# Pseudomonas aeruginosa HTH-type transcriptional regulator GntR (gntR)

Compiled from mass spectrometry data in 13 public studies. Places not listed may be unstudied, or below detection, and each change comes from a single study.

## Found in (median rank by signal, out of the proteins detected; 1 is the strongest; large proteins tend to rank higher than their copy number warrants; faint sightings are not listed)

  cultured cells — #1300 of 2800 (11 studies, middle half 1100 to 1700)
  cultured cells (Pseudomonas aeruginosa with Pseudomonas phage phiKZ) — #1300 of 3000 (2 studies, 1100 to 1600)
  intracellular in epithelial cells (Pseudomonas aeruginosa with Homo sapiens) — #1800 of 4200 (1 study)
  cultured cells (Pseudomonas aeruginosa with Pseudomonas phage WCHPA-P1) — #1600 of 3400 (1 study)
  pellicle biofilm — #1200 of 1800 (1 study)

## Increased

  Pseudomonas aeruginosa clinical isolate LESB58 grown in cation-adjusted Mueller-Hinton broth; piperacillin (4 h) vs untreated 4 h control: 1.7x (n=4)
  Pseudomonas aeruginosa UCBPP-PA14 cells in MOPS minimal medium; 24 h carbon starvation (after nitrogen starvation) vs 48 h nitrogen starvation: 1.5x (n=4)